## Streptococcus pneumoniae strain 4559 in defined medium with glucose compared with serum (rows 1–212 of 424)

Pneumococci were grown either in serum, which models bloodstream infection, or in chemically defined RPMI medium with 0.5% glucose. Serum cultures were inoculated at OD600 0.5 and incubated for two hours. Glucose cultures were grown from low density to OD600 0.25. Whole-cell proteins were compared by label-free SWATH mass spectrometry.

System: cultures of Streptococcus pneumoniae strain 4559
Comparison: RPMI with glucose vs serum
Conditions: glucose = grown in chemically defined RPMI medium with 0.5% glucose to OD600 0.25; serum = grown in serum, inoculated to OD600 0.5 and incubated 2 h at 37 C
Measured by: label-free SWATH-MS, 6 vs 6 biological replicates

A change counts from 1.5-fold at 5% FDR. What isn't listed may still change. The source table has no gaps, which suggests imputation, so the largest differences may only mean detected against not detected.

Of 1040 proteins compared, 212 were higher and 212 lower in “glucose” than in “serum”.

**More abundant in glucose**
5-(carboxyamino)imidazole ribonucleotide mutase (WP_000805601.1): 17x, q=2e-08; Aldehyde-alcohol dehydrogenase (adhE): 13x, q=1e-07; phosphoribosylaminoimidazolesuccinocarboxamide synthase (WP_012386583.1): 9.6x, q=3e-05; Xanthine phosphoribosyltransferase (xpt): 9.4x, q=2e-08; formate--tetrahydrofolate ligase (WP_000845290.1): 8.5x, q=1e-07; acyl carrier protein (WP_000257841.1): 8.3x, q=0.02; NADP-dependent glyceraldehyde-3-phosphate dehydrogenase (WP_000199383.1): 7.8x, q=4e-08; 50S ribosomal protein L14 (WP_000616545.1): 6.9x, q=0.02; 50S ribosomal protein L15 (WP_000766087.1): 6.1x, q=0.02; hypothetical protein (WP_001813554.1): 6.1x, q=0.009; 4-hydroxy-tetrahydrodipicolinate synthase (WP_000121618.1): 5.8x, q=2e-08; bifunctional phosphoribosylaminoimidazolecarboxamide formyltransferase/IMP cyclohydrolase (WP_000167081.1): 5.8x, q=3e-05; peptide ABC transporter substrate-binding protein (WP_000748875.1): 5.8x, q=8e-07; adenylosuccinate lyase (WP_000610745.1): 5.4x, q=2e-08.
Ketol-acid reductoisomerase (NADP(+)) (ilvC): 5.3x, q=5e-08; aspartate-semialdehyde dehydrogenase (WP_000542472.1): 5.2x, q=4e-08; 5-(carboxyamino)imidazole ribonucleotide synthase (WP_000099025.1): 5.1x, q=3e-06; cell division regulator GpsB (WP_001808467.1): 5x, q=0.0008; 30S ribosomal protein S10 (WP_001284513.1): 4.9x, q=0.008; 50S ribosomal protein L21 (WP_000109141.1): 4.9x, q=0.0003; 50S ribosomal protein L4 (WP_000024543.1): 4.7x, q=0.008; UDP-N-acetylglucosamine--LPS N-acetylglucosamine transferase (WP_000861662.1): 4.6x, q=0.006; single-stranded DNA-binding protein (WP_000282467.1): 4.6x, q=0.006; carbonic anhydrase (WP_001843998.1): 4.3x, q=2e-07; translation initiation factor IF-1 (WP_001029883.1): 4.2x, q=0.001; TRZ/ATZ family protein (WP_050101952.1): 4.1x, q=1e-05; phosphoribosylformylglycinamidine synthase (WP_000361173.1): 4.1x, q=1e-07; phosphoribosylamine--glycine ligase (WP_000772184.1): 3.9x, q=0.0001.
30S ribosomal protein S21 (WP_000048055.1): 3.9x, q=0.006; Manganese ABC transporter substrate-binding lipoprotein PsaA (psaA): 3.8x, q=0.002; ABC transporter ATP-binding protein (WP_000565531.1): 3.8x, q=0.01; LPXTG cell wall anchor domain-containing protein (WP_000054797.1): 3.8x, q=0.01; polysaccharide biosynthesis tyrosine autokinase CpsD (WP_001142507.1): 3.7x, q=0.0001; serine--tRNA ligase (WP_000884246.1): 3.7x, q=2e-07; IMP dehydrogenase (WP_000073428.1): 3.7x, q=8e-05; amidophosphoribosyltransferase (WP_000220633.1): 3.6x, q=0.0001; phosphopyruvate hydratase (WP_000022815.1): 3.6x, q=3e-05; DNA starvation/stationary phase protection protein (WP_000229856.1): 3.6x, q=0.001; YneF family protein (WP_000364990.1): 3.6x, q=0.008; amino acid ABC transporter substrate-binding protein (WP_000759185.1): 3.5x, q=2e-06; efflux RND transporter periplasmic adaptor subunit (WP_000728637.1): 3.5x, q=0.0002; pyruvate formate lyase-activating protein (WP_001288289.1): 3.4x, q=0.004.
pyroglutamyl-peptidase I (WP_000699369.1): 3.3x, q=3e-06; aquaporin family protein (WP_000348122.1): 3.3x, q=0.02; peptide ABC transporter substrate-binding protein (WP_000842560.1): 3.3x, q=2e-06; Phosphoribosylformylglycinamidine cyclo-ligase (purM): 3.3x, q=0.0001; UMP kinase (WP_000002996.1): 3.3x, q=5e-05; bacteriocin-associated integral membrane family protein (WP_012386898.1): 3.3x, q=0.02; branched-chain amino acid aminotransferase (WP_000219018.1): 3.3x, q=7e-06; 50S ribosomal protein L1 (WP_001085675.1): 3.3x, q=1e-05; cysteine hydrolase (WP_000158722.1): 3.2x, q=0.001; 50S ribosomal protein L7/L12 (WP_001196961.1): 3.2x, q=0.0007; NAD(+) kinase (WP_000799053.1): 3.2x, q=2e-05; glutaredoxin-like protein NrdH (WP_000259249.1): 3.2x, q=0.003; Oligopeptide transport ATP-binding protein AmiF (amiF): 3.2x, q=1e-07; redox-sensing transcriptional repressor Rex (WP_000653403.1): 3.1x, q=0.0007.
rhodanese-related sulfurtransferase (WP_001030031.1): 3.1x, q=4e-07; adaptor protein MecA (WP_000782680.1): 3.1x, q=4e-05; ABC transporter ATP-binding protein (WP_000159554.1): 3.1x, q=3e-06; GMP synthase [glutamine-hydrolyzing] (guaA): 3x, q=1e-06; thiol peroxidase (WP_000256028.1): 3x, q=0.01; GTP-sensing pleiotropic transcriptional regulator CodY (WP_000940730.1): 3x, q=0.0008; F0F1 ATP synthase subunit epsilon (WP_000068050.1): 2.9x, q=0.02; lantibiotic biosynthesis protein (WP_001244305.1): 2.9x, q=0.004; 3-phosphoshikimate 1-carboxyvinyltransferase (WP_001813565.1): 2.9x, q=5e-05; type I glyceraldehyde-3-phosphate dehydrogenase (WP_000260666.1): 2.9x, q=0.0003; phosphate signaling complex protein PhoU (WP_000946463.1): 2.8x, q=1e-05; 50S ribosomal protein L30 (WP_012386624.1): 2.8x, q=0.0005; L-lactate dehydrogenase (WP_000204727.1): 2.8x, q=0.0002; SDR family oxidoreductase (WP_001142141.1): 2.8x, q=0.01.
30S ribosomal protein S1 (WP_001001621.1): 2.8x, q=0.0001; metal-dependent transcriptional regulator (WP_000188505.1): 2.8x, q=0.02; Choline-phosphate cytidylyltransferase (licC): 2.8x, q=3e-05; 16S rRNA (cytosine(967)-C(5))-methyltransferase RsmB (WP_000256934.1): 2.8x, q=0.003; NADP-specific glutamate dehydrogenase (WP_000199540.1): 2.7x, q=0.0004; FtsX-like permease family protein (WP_001180421.1): 2.7x, q=0.006; aspartate--ammonia ligase (WP_000747993.1): 2.7x, q=3e-05; pyruvate kinase (WP_001042814.1): 2.7x, q=5e-05; DNA-directed RNA polymerase subunit delta (WP_001808720.1): 2.7x, q=0.05; phosphoglycerate kinase (WP_001096743.1): 2.6x, q=0.0008; peptide ABC transporter substrate-binding protein (WP_000742232.1): 2.6x, q=5e-06; Shikimate dehydrogenase (NADP(+)) (aroE): 2.6x, q=0.01; 50S ribosomal protein L28 (WP_001140948.1): 2.6x, q=0.003; UPF0210 protein SPP_0289 (SPP_0289): 2.6x, q=3e-06.
enoyl-CoA hydratase (WP_000400073.1): 2.6x, q=4e-05; 30S ribosomal protein S16 (WP_000268761.1): 2.6x, q=0.02; proteinase (WP_001102216.1): 2.5x, q=0.0006; hypoxanthine phosphoribosyltransferase (WP_000892185.1): 2.5x, q=0.004; saccharopine dehydrogenase family protein (WP_000088777.1): 2.5x, q=0.003; translational GTPase TypA (WP_000164111.1): 2.5x, q=0.001; serine hydroxymethyltransferase (WP_000575519.1): 2.4x, q=1e-05; ribosome silencing factor (WP_001003001.1): 2.4x, q=0.01; 50S ribosomal protein L13 (WP_001044624.1): 2.4x, q=0.03; 50S ribosomal protein L11 methyltransferase (WP_000451134.1): 2.4x, q=0.002; preprotein translocase subunit SecY (WP_000465397.1): 2.4x, q=0.02; homoserine dehydrogenase (WP_000216377.1): 2.3x, q=2e-06; helix-turn-helix domain-containing protein (WP_001844398.1): 2.3x, q=0.0003; Guanylate kinase (gmk): 2.3x, q=2e-05.
HU family DNA-binding protein (WP_001284639.1): 2.3x, q=0.0007; ABC transporter substrate-binding protein (WP_000726146.1): 2.3x, q=3e-05; elongation factor Tu (WP_001040724.1): 2.3x, q=0.005; UDP-glucose 4-epimerase GalE (WP_001156541.1): 2.3x, q=0.0001; Pneumolysin (ply): 2.3x, q=0.002; pyridoxal 5'-phosphate synthase lyase subunit PdxS (WP_000138517.1): 2.2x, q=0.0003; Ribonuclease HIII (rnhC): 2.2x, q=0.008; phosphate ABC transporter ATP-binding protein (WP_000536447.1): 2.2x, q=0.02.

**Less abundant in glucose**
N-acetylmannosamine-6-phosphate 2-epimerase (WP_001135651.1): 21x, q=4e-08; ABC-F family ATP-binding cassette domain-containing protein (WP_000590733.1): 16x, q=0.01; YSIRK-type signal peptide-containing protein (WP_127820913.1): 14x, q=4e-08; carbohydrate ABC transporter substrate-binding protein (WP_000672121.1): 12x, q=5e-08; carbamate kinase (WP_000013420.1): 12x, q=2e-07; helix-turn-helix domain-containing protein (WP_000280537.1): 11x, q=0.0007; N-acetylmannosamine-6-phosphate 2-epimerase (WP_000078473.1): 11x, q=2e-08; type 1 glycerol-3-phosphate oxidase (WP_000395924.1): 10x, q=6e-07; CsbD family protein (WP_000109957.1): 9.5x, q=5e-05; extracellular solute-binding protein (WP_127820916.1): 8.6x, q=5e-06; glucosamine-6-phosphate deaminase (WP_000864619.1): 8x, q=5e-08; transcription antiterminator (WP_000285698.1): 8x, q=7e-07; glycogen synthase GlgA (WP_000697295.1): 7.9x, q=2e-08; Gfo/Idh/MocA family oxidoreductase (WP_000241719.1): 7.9x, q=1e-07; family 20 glycosylhydrolase (WP_000679924.1): 7.2x, q=4e-08.
LPXTG-anchored pullulanase SpuA (WP_001232816.1): 7x, q=6e-07; Carbohydrate ABC transporter substrate-binding protein (SP_0092): 6.8x, q=2e-08; acetylxylan esterase (WP_000795130.1): 6.4x, q=7e-06; YSIRK-type signal peptide-containing protein (WP_001032485.1): 6.4x, q=2e-08; arginine deiminase (WP_000094623.1): 6.4x, q=5e-05; Glucose-1-phosphate adenylyltransferase (glgC): 6.4x, q=3e-07; PTS system mannose/fructose/N-acetylgalactosamine-transporter subunit IIB (WP_000156967.1): 6.4x, q=1e-07; YSIRK-type signal peptide-containing protein (WP_000795204.1): 6.4x, q=9e-08; glucose-1-phosphate adenylyltransferase subunit GlgD (WP_000687070.1): 6.3x, q=1e-06; lactoylglutathione lyase (WP_001052652.1): 6.1x, q=0.0002; glycoside hydrolase family 125 protein (WP_000263078.1): 5.6x, q=7e-06; PTS sugar transporter subunit IIB (WP_000912476.1): 5.6x, q=1e-06; 1,4-alpha-glucan branching protein GlgB (WP_000370271.1): 5.2x, q=4e-06; N-acetylglucosamine-6-phosphate deacetylase (WP_001134457.1): 5.1x, q=3e-06; DNA gyrase subunit A (WP_001152992.1): 5x, q=4e-08.
Nif3-like dinuclear metal center hexameric protein (WP_000881171.1): 5x, q=0.03; CoA-binding protein (WP_000076479.1): 4.9x, q=6e-06; siderophore ABC transporter substrate-binding protein (WP_000858246.1): 4.9x, q=1e-06; thioredoxin (WP_000434643.1): 4.8x, q=8e-07; bacteriocin-associated integral membrane family protein (WP_000732436.1): 4.7x, q=0.0005; DUF4649 family protein (WP_000570244.1): 4.7x, q=0.002; 4-oxalocrotonate tautomerase (WP_001117401.1): 4.7x, q=0.01; glycoside hydrolase family 32 protein (WP_000502558.1): 4.7x, q=0.0001; tRNA (adenosine(37)-N6)-threonylcarbamoyltransferase complex dimerization subunit type 1 TsaB (WP_000865691.1): 4.6x, q=0.006; glycerol kinase GlpK (WP_000076776.1): 4.4x, q=9e-05; glycosyltransferase family 2 protein (WP_001828347.1): 4.4x, q=0.003; bifunctional hydroxymethylpyrimidine kinase/phosphomethylpyrimidine kinase (WP_000221713.1): 4.4x, q=2e-06; DUF956 family protein (WP_000079358.1): 4.3x, q=0.02; 4-alpha-glucanotransferase (WP_000747289.1): 4.2x, q=8e-07; ROK family protein (WP_000222983.1): 4.1x, q=0.0007.
ornithine carbamoyltransferase (WP_000185363.1): 4x, q=0.0004; hypothetical protein (WP_000185367.1): 4x, q=0.003; N-acetylmuramoyl-L-alanine amidase family protein (WP_050197950.1): 4x, q=5e-05; alpha-mannosidase (WP_000432779.1): 4x, q=5e-06; ABC transporter ATP-binding protein (WP_001002570.1): 4x, q=0.0006; PTS lactose transporter subunit IIBC (WP_000359341.1): 3.9x, q=2e-06; ABC transporter substrate-binding protein (WP_000725682.1): 3.9x, q=0.002; RidA family protein (WP_001140412.1): 3.8x, q=0.03; polysaccharide deacetylase family protein (WP_049778902.1): 3.8x, q=0.0002; YbaB/EbfC family nucleoid-associated protein (WP_000981526.1): 3.8x, q=0.02; L-lactate oxidase (WP_000120709.1): 3.7x, q=1e-06; Sapep family Mn(2+)-dependent dipeptidase (WP_000686966.1): 3.7x, q=3e-05; thioredoxin (WP_001029580.1): 3.6x, q=1e-07; galactose mutarotase (WP_000649422.1): 3.6x, q=0.0003; sodium/solute symporter (WP_000537365.1): 3.6x, q=3e-06.
alpha-glucosidase (WP_001156802.1): 3.6x, q=6e-06; glutamyl aminopeptidase (WP_000209199.1): 3.6x, q=1e-06; beta-galactosidase (WP_000196555.1): 3.6x, q=0.0001; peptide cleavage/export ABC transporter BlpA (WP_000205157.1): 3.6x, q=0.0001; PTS lactose/cellobiose transporter subunit IIA (WP_001078331.1): 3.5x, q=0.006; N-acetylneuraminate lyase (WP_001281524.1): 3.5x, q=8e-06; fibronectin-binding SSURE repeat adhesin PavB (WP_000671373.1): 3.5x, q=0.04; tagatose-6-phosphate kinase (WP_000604272.1): 3.5x, q=2e-06; ABC transporter ATP-binding protein (WP_001813611.1): 3.4x, q=1e-05; sugar ABC transporter substrate-binding protein (WP_000738758.1): 3.4x, q=6e-07; PTS mannose/fructose/sorbose transporter family subunit IID (WP_000185298.1): 3.4x, q=0.001; choline-binding protein CbpC (WP_000771105.1): 3.3x, q=0.01; DUF1447 family protein (WP_000639577.1): 3.3x, q=0.02; ABC transporter permease/substrate-binding protein (WP_000182971.1): 3.3x, q=1e-06; SIS domain-containing protein (WP_000903548.1): 3.3x, q=1e-05.
nucleoid-associated protein (WP_001141619.1): 3.3x, q=0.0002; cytidine deaminase (WP_000246083.1): 3.3x, q=0.0001; phosphopentomutase (WP_000033099.1): 3.3x, q=1e-06; ABC transporter ATP-binding protein (WP_000571283.1): 3.2x, q=6e-05; DUF1827 family protein (WP_000767195.1): 3.2x, q=2e-06; FAD-containing oxidoreductase (WP_000958925.1): 3.2x, q=8e-05; tagatose-bisphosphate aldolase (WP_001229139.1): 3.2x, q=2e-05; zinc-dependent alcohol dehydrogenase family protein (WP_000649468.1): 3.1x, q=7e-07; PolC-type DNA polymerase III (WP_000071389.1): 3.1x, q=0.001; response regulator transcription factor (WP_000278879.1): 3.1x, q=4e-05; glycoside hydrolase family 1 protein (WP_000943510.1): 3.1x, q=0.005; M15 family metallopeptidase (WP_000747771.1): 3x, q=0.002; NAD(P)H-dependent oxidoreductase (WP_000915928.1): 3x, q=0.004; excinuclease ABC subunit UvrC (WP_001061152.1): 3x, q=0.0005; dihydrolipoamide acetyltransferase (WP_000752700.1): 2.9x, q=2e-05.
NCS2 family permease (WP_000359282.1): 2.9x, q=0.008; tRNA(Met) cytidine acetate ligase (tmcAL): 2.9x, q=0.001; sn-glycerol-3-phosphate ABC transporter ATP-binding protein UgpC (WP_000229959.1): 2.9x, q=4e-05; CBS domain-containing protein (WP_000268654.1): 2.9x, q=5e-06; sugar-binding transcriptional regulator (WP_001070849.1): 2.9x, q=0.01; glutathione-disulfide reductase (WP_001209588.1): 2.9x, q=0.0003; segregation/condensation protein B (WP_000105310.1): 2.9x, q=0.002; V-type ATP synthase beta chain (atpB): 2.9x, q=5e-05; extracellular solute-binding protein (WP_000095478.1): 2.8x, q=8e-05; PTS sugar transporter subunit IIB (WP_000590563.1): 2.8x, q=0.0002; signal peptidase I (WP_001048153.1): 2.8x, q=0.006; glycyl radical protein (WP_000248305.1): 2.8x, q=0.0004; Gfo/Idh/MocA family oxidoreductase (WP_000248712.1): 2.8x, q=1e-05; Pyruvate oxidase (spxB): 2.8x, q=5e-07; DeoR/GlpR transcriptional regulator (WP_000920643.1): 2.8x, q=0.002.
thiamine pyrophosphate-dependent dehydrogenase E1 component subunit alpha (WP_000105361.1): 2.8x, q=1e-05.

In glucose medium, de novo purine synthesis enzymes (PurE, PurC, PurH, PurB, PurK, PurL, PurD), AdhE and amino acid biosynthesis enzymes such as IlvC and aspartate-semialdehyde dehydrogenase are higher, along with several ribosomal proteins. Serum favours amino-sugar catabolism (N-acetylmannosamine-6-phosphate epimerase, NagA, NagB), glycogen synthesis (GlgA, GlgB, GlgC, GlgD), the pullulanase SpuA and arginine deiminase with carbamate kinase. Serum and glucose cultures also differ in density and growth phase.